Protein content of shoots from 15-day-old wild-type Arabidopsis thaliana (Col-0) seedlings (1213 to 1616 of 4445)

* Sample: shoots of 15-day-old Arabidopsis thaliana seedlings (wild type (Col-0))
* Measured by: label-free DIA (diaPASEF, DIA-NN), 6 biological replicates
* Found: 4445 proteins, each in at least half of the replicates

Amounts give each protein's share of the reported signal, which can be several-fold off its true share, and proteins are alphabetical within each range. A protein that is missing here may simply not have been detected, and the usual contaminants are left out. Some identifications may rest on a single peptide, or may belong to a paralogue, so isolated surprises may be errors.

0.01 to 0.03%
* ABC transporter C family member 2 (ABCC2)
* ABC transporter G family member 36 (ABCG36)
* Iron-sulfur cluster assembly SufBD family protein ABCI9 (ABCI9)
* Alpha carbonic anhydrase 1, chloroplastic (ACA1)
* Acetyl-CoA acetyltransferase 2 (ACCT2)
* Actin-depolymerizing factor 5 (ADF5)
* Adenylate kinase 1, chloroplastic (ADK)
* NADPH-dependent oxidoreductase 2-alkenal reductase (AER)
* Aminoaldehyde dehydrogenase ALDH10A8, chloroplastic (ALDH10A8)
* Aldehyde dehydrogenase family 3 member F1 (ALDH3F1)
* Succinate-semialdehyde dehydrogenase, mitochondrial (ALDH5F1)
* Thiol protease aleurain (ALEU)
* Acetolactate synthase, chloroplastic (ALS)
* Metacaspase-4 (AMC4)
* Alpha-amylase 3, chloroplastic (AMY3)
* Annexin D2 (ANN2)
* Peptide chain release factor APG3, chloroplastic (APG3)
* Adenine phosphoribosyltransferase 3 (APT3)
* Arginase 2, chloroplastic/mitochondrial (ARGAH2)
* ADP-ribosylation factor-like protein 8a (ARL8A)
* Protein ASPARTIC PROTEASE IN GUARD CELL 1 (ASPG1)
* Lactoylglutathione lyase (At1g08110)
* Inosine-5'-monophosphate dehydrogenase 2 (At1g16350)
* Translation initiation factor IF-2, chloroplastic (At1g17220)
* Probable protein phosphatase 2C 9 (At1g22280)
* Pentatricopeptide repeat-containing protein At1g26460, mitochondrial (At1g26460)
* Coatomer subunit epsilon-1 (At1g30630)
* Uncharacterized protein At1g32220, chloroplastic (At1g32220)
* Polypyrimidine tract-binding protein homolog 3 (At1g43190)
* AAA-ATPase At1g43910 (At1g43910)
* AP-1 complex subunit gamma-2 (At1g60070)
* Pentatricopeptide repeat-containing protein At1g80270, mitochondrial (At1g80270)
* Probable N-acetyl-gamma-glutamyl-phosphate reductase, chloroplastic (At2g19940)
* Translocon-associated protein subunit alpha (At2g21160)
* Coatomer subunit alpha-2 (At2g21390)
* Probable transcriptional regulatory protein At2g25830 (At2g25830)
* Uncharacterized protein At2g27730, mitochondrial (At2g27730)
* Tropinone reductase homolog At2g29290 (At2g29290)
* Histone H1.2 (At2g30620)
* Probable fructokinase-1 (At2g31390)
* Chaperonin CPN60-like 1, mitochondrial (At2g33210)
* NADH dehydrogenase [ubiquinone] 1 alpha subcomplex subunit 13-B (At2g33220)
* Eukaryotic translation initiation factor 2 subunit alpha homolog (At2g40290)
* Phospholipase A1-IIdelta (At2g42690)
* Probable cytochrome c oxidase subunit 5C-1 (At2g47380/At3g62400)
* Lysine--tRNA ligase, cytoplasmic (At3g11710)
* Peroxisomal 2,4-dienoyl-CoA reductase [(3E)-enoyl-CoA-producing] (At3g12800)
* Alpha-mannosidase At3g26720 (At3g26720)
* UPF0496 protein At3g28290 (At3g28290/At3g28300)
* Proline--tRNA ligase, cytoplasmic (At3g62120)
* NADH dehydrogenase [ubiquinone] flavoprotein 2, mitochondrial (At4g02580)
* Translation initiation factor IF-1, chloroplastic (At4g11175)
* Uncharacterized protein At4g13200, chloroplastic (At4g13200)
* Thylakoid lumenal 17.9 kDa protein, chloroplastic (At4g24930)
* NADH dehydrogenase [ubiquinone] flavoprotein 1, mitochondrial (At5g08530)
* NADH dehydrogenase [ubiquinone] iron-sulfur protein 7, mitochondrial (At5g11770)
* Nascent polypeptide-associated complex subunit alpha-like protein 3 (At5g13850)
* Probable alpha-mannosidase At5g13980 (At5g13980)
* Pentatricopeptide repeat-containing protein At5g15280, mitochondrial (At5g15280)
* Plastidic glucose transporter 4 (At5g16150)
* Adenylate kinase 5, chloroplastic (At5g35170)
* Probable mitochondrial saccharopine dehydrogenase-like oxidoreductase At5g39410 (At5g39410)
* Glucan endo-1,3-beta-glucosidase 10 (At5g42100)
* Probable bifunctional methylthioribulose-1-phosphate dehydratase/enolase-phosphatase E1 (At5g53850)
* Acid beta-fructofuranosidase 4, vacuolar (BFRUCT4)
* Brefeldin A-inhibited guanine nucleotide-exchange protein 2 (BIG2)
* Cinnamyl alcohol dehydrogenase 7 (CAD7)
* Cyclase-associated protein 1 (CAP1)
* NADH--cytochrome b5 reductase 1 (CBR1)
* NADH-cytochrome b5 reductase-like protein (CBR2)
* T-complex protein 1 subunit alpha (CCT1)
* Chloroplast envelope quinone oxidoreductase homolog (CEQORH)
* Cystathionine gamma-synthase 1, chloroplastic (CGS1)
* Clathrin heavy chain 2 (CHC2)
* Chlorophyll synthase, chloroplastic (CHLG)
* Protein CHUP1, chloroplastic (CHUP1)
* NADH dehydrogenase [ubiquinone] 1 beta subcomplex subunit 9 (CIB22)
* Clathrin light chain 2 (CLC2)
* Protein CLMP1 (CLMP1)
* Chaperone protein ClpB1 (CLPB1)
* ATP-dependent Clp protease proteolytic subunit 2, mitochondrial (CLPP2)
* ATP-dependent Clp protease proteolytic subunit 3, chloroplastic (CLPP3)
* Probable calcium-binding protein CML27 (CML27)
* Copper transporter 2 (COPT2)
* Cystine lyase CORI3 (CORI3)
* Heme A synthase COX15 (COX15)
* Caffeoylshikimate esterase (CSE)
* Probable carboxylesterase 12 (CXE12)
* Probable cytosolic oligopeptidase A (CYOP)
* Cytochrome P450 71B12 (CYP71B12)
* Cytochrome P450 83B1 (CYP83B1)
* Cytochrome P450 86A1 (CYP86A1)
* Bifunctional L-3-cyanoalanine synthase/cysteine synthase D2 (CYSD2)
* Mannose-1-phosphate guanylyltransferase 1 (CYT1)
* DNA damage-binding protein 1a (DDB1A)
* DJ-1 protein homolog F (DJ1F)
* 4-alpha-glucanotransferase DPE2 (DPE2)
* Phragmoplastin DRP1A (DRP1A)
* Eukaryotic translation initiation factor isoform 4G-1 (EIF(ISO)4G1)
* Eukaryotic translation initiation factor 2 subunit beta (EIF2B)
* Arginine--tRNA ligase, chloroplastic/mitochondrial (EMB1027)
* Threonine--tRNA ligase, chloroplastic/mitochondrial 2 (EMB2761)
* Bifunctional 3-dehydroquinate dehydratase/shikimate dehydrogenase, chloroplastic (EMB3004)
* Alanine--tRNA ligase, chloroplastic/mitochondrial (EMB86)
* Cytosolic endo-beta-N-acetylglucosaminidase 2 (ENGASE2)
* Early nodulin-like protein 19 (ENODL19)
* Sugar transporter ERD6 (ERD6)
* Oleoyl-acyl carrier protein thioesterase 1, chloroplastic (FATA)
* Ferritin-3, chloroplastic (FER3)
* Fructokinase-like 2, chloroplastic (FLN2)
* Filament-like plant protein 6 (FPP6)
* Farnesyl pyrophosphate synthase 1, mitochondrial (FPS1)
* Superoxide dismutase [Fe] 2, chloroplastic (FSD2)
* Ferredoxin-thioredoxin reductase catalytic chain, chloroplastic (FTRC)
* ATP-dependent zinc metalloprotease FTSH 8, chloroplastic (FTSH8)
* Cell division protein FtsZ homolog 1, chloroplastic (FTSZ1)
* Glucose-6-phosphate 1-dehydrogenase 1, chloroplastic (G6PD1)
* Gamma carbonic anhydrase-like 2, mitochondrial (GAMMACAL2)
* Polygalacturonate 4-alpha-galacturonosyltransferase (GAUT1)
* Glutamate--glyoxylate aminotransferase 2 (GGAT2)
* Glutathione hydrolase 3 (GGT3)
* GDSL esterase/lipase 22 (GLL22)
* Glutamyl-tRNA reductase-binding protein, chloroplastic (GLUTRBP)
* Glyoxylate/succinic semialdehyde reductase 2, chloroplastic (GLYR2)
* Monothiol glutaredoxin-S12, chloroplastic (GRXS12)
* Guanosine deaminase (GSDA)
* Glutathione S-transferase F7 (GSTF7)
* Glutathione S-transferase U27 (GSTU27)
* Zinc finger BED domain-containing protein DAYSLEEPER (HAT)
* Fe-S cluster assembly factor HCF101, chloroplastic (HCF101)
* ATP phosphoribosyltransferase 1, chloroplastic (HISN1A)
* Histidinol dehydrogenase, chloroplastic (HISN8)
* Hsp70-Hsp90 organizing protein 2 (HOP2)
* Chloroplastic import inner membrane translocase subunit HP30-2 (HP30-2)
* Glyoxylate/hydroxypyruvate reductase A HPR2 (HPR2)
* Heat shock factor-binding protein (HSBP)
* Homoserine kinase (HSK)
* Hexokinase-1 (HXK1)
* Aspartate--tRNA ligase 2, cytoplasmic (IBI1)
* Isocitrate dehydrogenase [NAD] regulatory subunit 1, mitochondrial (IDH1)
* Isocitrate dehydrogenase [NAD] catalytic subunit 5, mitochondrial (IDH5)
* Isocitrate dehydrogenase [NAD] catalytic subunit 6, mitochondrial (IDH6)
* Importin subunit alpha-2 (IMPA2)
* Inositol polyphosphate multikinase beta (IPK2b)
* 2-isopropylmalate synthase 1, chloroplastic (IPMS1)
* Isopentenyl-diphosphate Delta-isomerase II, chloroplastic (IPP2)
* Protein IQ-DOMAIN 32 (IQD32)
* Jacalin-related lectin 5 (JAL5)
* Probable voltage-gated potassium channel subunit beta (KAB1)
* 3-oxoacyl-[acyl-carrier-protein] synthase II, chloroplastic (KAS2)
* Very-long-chain 3-oxoacyl-CoA reductase 1 (KCR1)
* 2-dehydro-3-deoxyphosphooctonate aldolase 1 (KDSA1)
* K(+) efflux antiporter 1, chloroplastic (KEA1)
* Kinesin-like protein KIN-12F (KIN12F)
* Kinesin-like protein KIN-UB (KINUB)
* Chlorophyll a-b binding protein 6, chloroplastic (LHCA1)
* Phosphoglucan phosphatase LSF1, chloroplastic (LSF1)
* Methylthioalkylmalate synthase 1, chloroplastic (MAM1)
* Methionine aminopeptidase 1B, chloroplastic (MAP1B)
* Methylesterase 2 (MES2)
* Mannosyl-oligosaccharide 1,2-alpha-mannosidase MNS2 (MNS2)
* GDP-mannose 4,6 dehydratase 2 (MUR1)
* NADH dehydrogenase [ubiquinone] iron-sulfur protein 2 (NAD7)
* NAD(P)H-quinone oxidoreductase subunit 5, chloroplastic (ndhF)
* NAD(P)H-quinone oxidoreductase subunit M, chloroplastic (ndhM)
* NAD(P)H-quinone oxidoreductase subunit N, chloroplastic (ndhN)
* Nitrate reductase [NADH] 2 (NIA2)
* Chlorophyll(ide) b reductase NOL, chloroplastic (NOL)
* Probable nucleolar protein 5-2 (NOP5-2)
* NADPH-dependent thioredoxin reductase 3 (NTRC)
* Outer envelope pore protein 16-3, chloroplastic/mitochondrial (OEP163)
* O-fucosyltransferase 1 (OFUT1)
* Dolichyl-diphosphooligosaccharide--protein glycosyltransferase 48 kDa subunit (OST48)
* Proline--tRNA ligase, chloroplastic/mitochondrial (OVA6)
* Prolyl 4-hydroxylase 5 (P4H5)
* Polyadenylate-binding protein 2 (PAB2)
* Proteasome subunit alpha type-1-A (PAF1)
* Probable plastid-lipid-associated protein 2, chloroplastic (PAP2)
* Patellin-3 (PATL3)
* Patellin-4 (PATL4)
* Proteasome subunit beta type-2-A (PBD1)
* Phosphoenolpyruvate carboxykinase (ATP) 1 (PCK1)
* Proliferating cellular nuclear antigen 1 (PCNA)
* Phospholipid:diacylglycerol acyltransferase 1 (PDAT1)
* Protein disulfide isomerase-like 1-2 (PDIL1-2)
* Protein disulfide-isomerase 2-3 (PDIL2-3)
* Peroxidase 22 (PER22)
* Cytochrome b6-f complex subunit 4 (petD)
* Pyrophosphate--fructose 6-phosphate 1-phosphotransferase subunit alpha 1 (PFP-ALPHA1)
* Pyrophosphate--fructose 6-phosphate 1-phosphotransferase subunit beta 1 (PFP-BETA1)
* 6-phosphogluconate dehydrogenase, decarboxylating 1, chloroplastic (PGD1)
* Glucose-6-phosphate isomerase 1, chloroplastic (PGI1)
* Prohibitin-2, mitochondrial (PHB2)
* Malate dehydrogenase 1, peroxisomal (PMDH1)
* Photosynthetic NDH subunit of lumenal location 1, chloroplastic (PNSL1)
* Soluble inorganic pyrophosphatase 2 (PPA2)
* Soluble inorganic pyrophosphatase 5 (PPA5)
* PsbP domain-containing protein 6, chloroplastic (PPD6)
* Small ribosomal subunit protein mS86 (rPPR1) (PPR336)
* Cytochrome b559 subunit beta (psbF)
* Mitochondrial uncoupling protein 1 (PUMP1)
* Probable purine permease 17 (PUP17)
* Dihydropyrimidinase (PYD2)
* Tetratricopeptide repeat domain-containing protein PYG7, chloroplastic (PYG7)
* Uridine 5'-monophosphate synthase (PYRE-F)
* Ras-related protein RABA1b (RABA1B)
* Ras-related protein RABA4a (RABA4A)
* Ras-related protein RABB1c (RABB1C)
* Ras-related protein RABD2c (RABD2C)
* Ras-related protein RABG3c (RABG3C)
* Rubisco accumulation factor 1.2, chloroplastic (RAF1.2)
* Regulatory-associated protein of TOR 1 (RAPTOR1/RAPTOR2)
* Glycine-rich RNA-binding protein 5, mitochondrial (RBG5)
* Polyadenylate-binding protein RBP45B (RBP45B)
* Polyadenylate-binding protein RBP45C (RBP45C)
* Red chlorophyll catabolite reductase, chloroplastic (RCCR)
* Protein REDUCED CHLOROPLAST COVERAGE 1 (REC1)
* Protein REDUCED CHLOROPLAST COVERAGE 3 (REC3)
* Probable disease resistance protein RF45 (RF45/RDL5)
* Probable disease resistance protein RF9 (RF9/RDL6)
* DEAD-box ATP-dependent RNA helicase 30 (RH30)
* Bifunctional riboflavin biosynthesis protein RIBA 1, chloroplastic (RIBA1)
* Large ribosomal subunit protein uL13w (RPL13AD)
* Large ribosomal subunit protein uL30w (RPL7D)
* 26S proteasome non-ATPase regulatory subunit 2 homolog A (RPN1A)
* 26S proteasome non-ATPase regulatory subunit 3 homolog A (RPN3A)
* DNA-directed RNA polymerase subunit alpha (rpoA)
* DNA-directed RNA polymerase subunit beta (rpoB)
* Small ribosomal subunit protein uS5w (RPS2D)
* 26S proteasome regulatory subunit 7 homolog A (RPT1A)
* 26S proteasome regulatory subunit 6A homolog A (RPT5A)
* 3'(2'),5'-bisphosphate nucleotidase 1 (SAL1)
* S-adenosylmethionine carrier 1, chloroplastic/mitochondrial (SAMC1)
* Preprotein translocase subunit SCY1, chloroplastic (SCY1)
* Succinate dehydrogenase [ubiquinone] flavoprotein subunit 1, mitochondrial (SDH1-1)
* (+)-neomenthol dehydrogenase (SDR1)
* Protein SIEVE ELEMENT OCCLUSION A (SEOA)
* Serine hydroxymethyltransferase 3, chloroplastic (SHM3)
* Structural maintenance of chromosomes protein 2-1 (SMC2-1)
* 24-methylenesterol C-methyltransferase 2 (SMT2)
* Stromal processing peptidase, chloroplastic (SPP)
* Probable sucrose-phosphatase 2 (SPP2)
* Starch synthase 1, chloroplastic/amyloplastic (SS1)
* Rhodanese-like domain-containing protein 10 (STR10)
* Rhodanese-like domain-containing protein 11, chloroplastic (STR11)
* Small ubiquitin-related modifier 1 (SUMO1)
* S-alkyl-thiohydroximate lyase SUR1 (SUR1)
* Asparagine--tRNA ligase, cytoplasmic 1 (SYNC1)
* Syntaxin-122 (SYP122)
* Formate--tetrahydrofolate ligase (THFS)
* Threonine--tRNA ligase, mitochondrial 1 (THRRS)
* Protein TIC 21, chloroplastic (TIC21)
* Protein TIC 22, chloroplastic (TIC22)
* Eukaryotic translation initiation factor 3 subunit A (TIF3A1)
* Transmembrane 9 superfamily member 11 (TMN11)
* Transmembrane 9 superfamily member 12 (TMN12)
* Translocase of chloroplast 33, chloroplastic (TOC33)
* Translocase of chloroplast 34, chloroplastic (TOC34)
* Topless-related protein 4 (TPR4)
* Thioredoxin H3 (TRX3)
* Valine--tRNA ligase, mitochondrial 1 (TWN2)
* Ubiquitin-conjugating enzyme E2 35 (UBC35)
* Ubiquitin C-terminal hydrolase 13 (UBP13)
* Polyubiquitin 9 (UBQ9)
* Cytochrome b-c1 complex subunit Rieske-1, mitochondrial (UCR1-1)
* Cytochrome b-c1 complex subunit 8-2, mitochondrial (UCRQ-2/UCRQ-1)
* UDP-glycosyltransferase 88A1 (UGT88A1)
* UMP-CMP kinase 3 (UMK3)
* Ultraviolet-B receptor UVR8 (UVR8)
* Vesicle-associated membrane protein 714 (VAMP714)
* V-type proton ATPase subunit c1 (VHA-c1/VHA-c3/VHA-c5/…)
* V-type proton ATPase subunit d2 (VHA-d2)
* V-type proton ATPase subunit F (VHA-F)
* Vacuolar protein sorting-associated protein 35C (VPS35C)
* Protein WVD2-like 5 (WDL5)
* Protein WEAK CHLOROPLAST MOVEMENT UNDER BLUE LIGHT 1 (WEB1)
* 5'-3' exoribonuclease 4 (XRN4)
* Xyloglucan endotransglucosylase/hydrolase protein 15 (XTH15)
* Xylose isomerase (XYLA)
* Zeta-carotene desaturase, chloroplastic/chromoplastic (ZDS1)

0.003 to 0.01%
* ABC transporter E family member 2 (ABCE2)
* ABC transporter I family member 6, chloroplastic (ABCI6)
* Actin-interacting protein 1-2 (AIP1-2)
* Ankyrin repeat domain-containing protein 2B (AKR2B)
* Inner membrane protein ALBINO3, chloroplastic (ALB3)
* Delta-1-pyrroline-5-carboxylate dehydrogenase 12A1, mitochondrial (ALDH12A1)
* Aldehyde dehydrogenase family 7 member B4 (ALDH7B4)
* Aminopeptidase P1 (APP1)
* Protein ACCUMULATION AND REPLICATION OF CHLOROPLASTS 6, chloroplastic (ARC6)
* Anthranilate synthase alpha subunit 1, chloroplastic (ASA1)
* Aspartate aminotransferase 3, chloroplastic (ASP3)
* Probable methyltransferase PMT8 (At1g04430)
* Uncharacterized oxidoreductase At1g06690, chloroplastic (At1g06690)
* Putative cullin-like protein 1 (At1g43140)
* Coatomer subunit beta'-2 (At1g52360)
* Beta-ketoacyl-[acyl-carrier-protein] synthase III, chloroplastic (At1g62640)
* EP1-like glycoprotein 1 (At1g78820)
* Putative H/ACA ribonucleoprotein complex subunit 1-like protein 1 (At3g03920)
* Putative F-box/LRR-repeat protein At4g00320 (At4g00320)
* Endoglucanase 17 (At4g02290)
* Coatomer subunit zeta-3 (At4g08520)
* Isoleucine--tRNA ligase, cytoplasmic (At4g10320)
* Methionine--tRNA ligase, cytoplasmic (At4g13780)
* Uncharacterized protein At4g15545 (At4g15545)
* GDSL esterase/lipase At4g30140 (At4g30140)
* Costars family protein At4g33640 (At4g33640)
* Aspartate--tRNA ligase, chloroplastic/mitochondrial (At4g33760)
* Protein LURP-one-related 15 (At5g01750)
* Coatomer subunit delta (At5g05010)
* Stress-response A/B barrel domain-containing protein At5g22580 (At5g22580)
* Probable methyltransferase PMT26 (At5g64030)
* Serine/threonine protein phosphatase 2A regulatory subunit B''alpha (B''ALPHA)
* Binding partner of ACD11 1 (BPA1)
* Callose synthase 3 (CALS3)
* H/ACA ribonucleoprotein complex subunit 4 (CBF5)
* Cytosolic calcium-binding protein 1 (CCaP1)
* Thioredoxin-like protein CITRX, chloroplastic (CITRX)
* Chaperone protein ClpB4, mitochondrial (CLPB4)
* Copper transporter 5 (COPT5)
* Ubiquinone biosynthesis O-methyltransferase, mitochondrial (COQ3)
* Calreticulin-2 (CRT2)
* Cold shock domain-containing protein 3 (CSP3)
* Cullin-3A (CUL3A)
* Cyanate hydratase (CYN)
* Cytochrome P450 84A1 (CYP84A1)
* 4-hydroxy-tetrahydrodipicolinate reductase 1, chloroplastic (DAPB1)
* Bifunctional D-cysteine desulfhydrase/1-aminocyclopropane-1-carboxylate deaminase, mitochondrial (DCD)
* Protease Do-like 2, chloroplastic (DEGP2)
* Protein DJ-1 homolog D (DJ1D)
* DJ-1 protein homolog E (DJ1E)
* 1-deoxy-D-xylulose-5-phosphate synthase, chloroplastic (DXS)
* Probable serine protease EDA2 (EDA2)
* Elongation factor Ts, mitochondrial (EFTS)
* Protein EXORDIUM (EXO)
* Ferrochelatase-2, chloroplastic (FC2)
* Ferredoxin C 2, chloroplastic (FDC2)
* Ferritin-1, chloroplastic (FER1)
* ATPase family AAA domain-containing protein FIGL1 (FIGL1)
* Peptidyl-prolyl cis-trans isomerase FKBP18, chloroplastic (FKBP18)
* Clustered mitochondria protein (FMT)
* Glutamyl-tRNA(Gln) amidotransferase subunit B, chloroplastic/mitochondrial (GATB)
* Guanosine nucleotide diphosphate dissociation inhibitor 1 (GDI1)
* Glycerophosphodiester phosphodiesterase GDPD5 (GDPD5)
* Glutamine synthetase cytosolic isozyme 1-1 (GLN1-1)
* Probable glycerol-3-phosphate acyltransferase 8 (GPAT8)
* Glutathione S-transferase U13 (GSTU13)
* Phosphoglucan, water dikinase, chloroplastic (GWD3)
* Adenylylsulfatase HINT1 (HINT1)
* HIPL2 protein (HIPL2)
* Chloroplastic import inner membrane translocase subunit HP30-1 (HP30-1)
* Leucine-rich repeat receptor protein kinase HPCA1 (HPCA1)
* Stress-response A/B barrel domain-containing protein HS1 (HS1)
* Heat shock 70 kDa protein 10, mitochondrial (HSP70-10)
* Jacalin-related lectin 11 (JAL11)
* Importin subunit beta-1 (KPNB1)
* Lectin-like protein (LLP)
* Non-specific lipid transfer protein GPI-anchored 6 (LTPG6)
* 65-kDa microtubule-associated protein 2 (MAP65-2)
* N-terminal acetyltransferase A complex auxiliary subunit NAA15 (NAA15)
* Guanine nucleotide-binding protein-like NSN1 (NSN1)
* Nudix hydrolase 7 (NUDT7)
* Bifunctional purple acid phosphatase 26 (PAP26)
* Peptide deformylase 1B, chloroplastic/mitochondrial (PDF1B)
* Pyruvate dehydrogenase E1 component subunit beta-2, chloroplastic (PDH-E1 BETA)
* 15-cis-phytoene desaturase, chloroplastic/chromoplastic (PDS)
* Sister chromatid cohesion protein PDS5 homolog A (PDS5A)
* Phosphoinositide phospholipase C 2 (PLC2)
* Phosphoenolpyruvate carboxylase 1 (PPC1)
* PsbP domain-containing protein 4, chloroplastic (PPD4)
* Ribose-phosphate pyrophosphokinase 4 (PRS4)
* U-box domain-containing protein 56 (PUB56)
* Dihydroorotase, mitochondrial (PYR4)
* Cytochrome b-c1 complex subunit 9, mitochondrial (QCR9)
* Ras-related protein RABG3a (RABG3A)
* Polyadenylate-binding protein RBP47A (RBP47A)
* Replication factor C subunit 5 (RFC5)
* Ferredoxin--NADP reductase, root isozyme 2, chloroplastic (RFNR2)
* RGG repeats nuclear RNA binding protein A (RGGA)
* MD-2-related lipid-recognition protein ROSY1 (ROSY1)
* Large ribosomal subunit protein eL20x (RPL18AC)
* Large ribosomal subunit protein eL19z (RPL19B)
* Large ribosomal subunit protein eL39z/eL39x (RPL39A)
* 26S proteasome non-ATPase regulatory subunit 8 homolog A (RPN12A)
* Dolichyl-diphosphooligosaccharide--protein glycosyltransferase subunit 2 (RPN2)
* 26S proteasome non-ATPase regulatory subunit 7 homolog A (RPN8A)
* Small ribosomal subunit protein eS26y (RPS26A)
* Probable phosphoinositide phosphatase SAC9 (SAC9)
* Succinate dehydrogenase [ubiquinone] iron-sulfur subunit 1, mitochondrial (SDH2-1)
* Succinate dehydrogenase subunit 5, mitochondrial (SDH5)
* Small nuclear ribonucleoprotein SmD3b (SMD3B)
* Sulfite oxidase (SOX)
* UDP-sulfoquinovose synthase, chloroplastic (SQD1)
* Thiosulfate/3-mercaptopyruvate sulfurtransferase 1, mitochondrial (STR1)
* Asparagine--tRNA ligase, cytoplasmic 3 (SYNC3)
* Syntaxin-71 (SYP71)
* Sec-independent protein translocase protein TATB, chloroplastic (TATB)
* Eukaryotic translation initiation factor 3 subunit D (TIF3D1)
* Eukaryotic translation initiation factor 3 subunit H (TIF3H1)
* Two pore calcium channel protein 1 (TPC1)
* Tubulin beta-8 chain (TUBB8)
* Oligouridylate-binding protein 1B (UBP1B)
* UDP-glycosyltransferase 74D1 (UGT74D1)
* Villin-2 (VLN2)
* Photosystem I assembly protein Ycf3 (ycf3)